# Escherichia coli Divalent metal cation transporter MntH (mntH)

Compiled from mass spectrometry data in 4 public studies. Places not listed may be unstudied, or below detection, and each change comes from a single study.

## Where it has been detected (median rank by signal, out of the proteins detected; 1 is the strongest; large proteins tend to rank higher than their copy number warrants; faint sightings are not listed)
- cultured cells [#1200 of 1800 (3 studies, 320 to 1300)]

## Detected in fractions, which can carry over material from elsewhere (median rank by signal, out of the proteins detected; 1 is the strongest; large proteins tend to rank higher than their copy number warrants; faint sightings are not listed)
- cultured cells, protein aggregates [#290 of 2400 (1 study)]

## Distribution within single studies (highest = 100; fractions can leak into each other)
- fractions of cultured cells: membrane vesicles, gradient fraction 4 100, membrane vesicles, gradient fraction 3 85, membrane vesicles, gradient fraction 5 82, membrane vesicles, gradient fraction 2 64, down to membrane vesicles, gradient fraction 8 32

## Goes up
- lon E240K suppressor vs rnpA49 parent, both at 30 C — Escherichia coli K-12 MG1655 cultures — 1.5x (n=2)

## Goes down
- editing-deficient IleRS vs wild-type IleRS, both with clpB deletion and norvaline added — Escherichia coli K-12 cells — 1.9x (n=4)
- norvaline added vs no addition, editing-deficient IleRS with clpB deletion — Escherichia coli K-12 cells — 1.6x (n=4)